Title: TCDM_04639 Major vault protein, Trypanosoma cruzi [V5B0K2]

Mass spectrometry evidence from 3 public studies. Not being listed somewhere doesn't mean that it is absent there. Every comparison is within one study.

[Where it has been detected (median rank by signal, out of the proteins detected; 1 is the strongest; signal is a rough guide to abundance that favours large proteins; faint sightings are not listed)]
cultured cells — no. 540 of 3200 (3 studies, 510 to 1200)
cultured cells (Trypanosoma cruzi with Rattus norvegicus) — no. 780 of 3100 (1 study)

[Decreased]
metacyclic trypomastigotes vs epimastigotes, in Trypanosoma cruzi Sylvio X10 metacyclic trypomastigotes purified from culture vs Trypanosoma cruzi Sylvio X10 epimastigotes from axenic culture: 1.6-fold (n=4)
amastigotes vs epimastigotes, in Trypanosoma cruzi Sylvio X10 amastigotes purified from infected H9-C2 cardiomyocyte cultures vs Trypanosoma cruzi Sylvio X10 epimastigotes from axenic culture: 1.4-fold (n=4)